**Plexin domain containing 1 (Plxdc1) in Rattus norvegicus**

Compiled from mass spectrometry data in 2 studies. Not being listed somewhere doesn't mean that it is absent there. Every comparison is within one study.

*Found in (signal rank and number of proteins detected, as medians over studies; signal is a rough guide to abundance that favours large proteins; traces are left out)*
* NR8383 cells | #3200 of 6000 (1 study)

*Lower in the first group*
* membrane-enriched fraction of rat L6 myoblast cell line differentiated into myotubes | 1 day of differentiation vs undifferentiated myoblasts | 1.6-fold (n=3)
* membrane-enriched fraction of rat L6 myoblast cell line differentiated into myotubes | 3 days of differentiation vs undifferentiated myoblasts | 1.5-fold (n=3)
* membrane-enriched fraction of rat L6 myoblast cell line differentiated into myotubes | 7-day myotubes vs undifferentiated myoblasts | 1.7-fold (n=3)